## Homo sapiens INSIG2 Insulin-induced gene 2 protein [Q9Y5U4]

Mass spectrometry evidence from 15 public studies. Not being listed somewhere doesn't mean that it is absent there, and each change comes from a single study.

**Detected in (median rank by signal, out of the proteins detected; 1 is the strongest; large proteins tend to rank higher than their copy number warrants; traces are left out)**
* HepG2 cells  no. 4200 of 7200 (1 study)
* AsPC-1 cells  no. 4500 of 6700 (1 study)

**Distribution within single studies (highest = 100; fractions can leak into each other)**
* HCC1937 cells 100, HCC70 cells 95, HCC1954 cells 94, LCC2 cells 86, down to HCC1569 cells 52
* HCC1419 cells 100, HCC1143 cells 93, BT-20 cells 84, HCC38 cells 78, down to MDA-MB-157 cells 30
* MDA-MB-453 cells 100, MDA-MB-468 cells 53, MDA-MB-231 cells 43, HCC1599 cells 35, down to HCC2157 cells 7
* COG-LL-317 cells 100, Jurkat cells 81, HPB-ALL cells 73, COG-LL-355h cells 69, down to DND-41 cells 27

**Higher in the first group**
* alpha variant SARS-CoV-2 (7 days) vs not infected — human Calu-3 lung adenocarcinoma cells — 1.4-fold (n=3)
* DOT1L inhibitor plus EZH2 inhibitor vs DMSO — human OCI-Ly18 diffuse large B cell lymphoma cells — 1.7-fold (n=4)
* hypoxia vs normoxia, both at pH 6.4 — human SW1222 colorectal cancer cells — 10-fold (n=3)
* acidic pH 6.4 vs pH 7.4, both in hypoxia — human SW1222 colorectal cancer cells — 3.1-fold (n=3)

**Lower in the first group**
* gefitinib (48 h) vs untreated, both with control siRNA — human A431 epidermoid carcinoma cells — 1.5-fold (n=3)
* large cell neuroendocrine carcinoma vs adenocarcinoma — early-stage non-small cell lung cancer tumours — 1.3-fold (n=10)
* IFN-γ (24 h) vs no IFN-γ, both with PTP4A1 siRNA — human NCI-H1944 lung adenocarcinoma cells — 1.6-fold (n=3)
* IFN-γ (48 h) vs no IFN-γ, both with PTP4A1 siRNA — human NCI-H1944 lung adenocarcinoma cells — 1.7-fold (n=3)

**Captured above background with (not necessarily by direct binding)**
* E273T envelope pull-down vs control pull-down — anti-FLAG pull-downs from human HaCaT keratinocytes expressing FLAG-tagged dengue virus envelope protein — quantified only in HaCaT E273T (n=3)
* wild-type envelope pull-down vs control pull-down — anti-FLAG pull-downs from human Huh7 cells expressing FLAG-tagged dengue virus envelope protein — quantified only in Huh7 WT E (n=3)
* E273T envelope pull-down vs control pull-down — anti-FLAG pull-downs from human Huh7 cells expressing FLAG-tagged dengue virus envelope protein — quantified only in Huh7 E273T (n=3)

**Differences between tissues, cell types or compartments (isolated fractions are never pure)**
* membrane/organelle fraction vs cytosol, resting cells — Homo sapiens CD4+ T cells — 8.6-fold higher (n=3)

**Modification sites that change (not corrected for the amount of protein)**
* S8 phosphorylation (Q9Y5U4): 10% serum (10 min) vs untreated — human HaCaT cells — 2.8-fold lower (n=4)
* S8 phosphorylation (A0A0C4DGZ4): DYRK1A(WT)-SFB overexpression vs parental — human RPE-1 retinal pigment epithelial cells — 1.5-fold lower (n=4)
* S8 phosphorylation (A0A0C4DGZ4): kinase-dead DYRK1A(K188R)-SFB vs wild-type DYRK1A-SFB overexpression — human RPE-1 retinal pigment epithelial cells — 2.2-fold higher (n=4)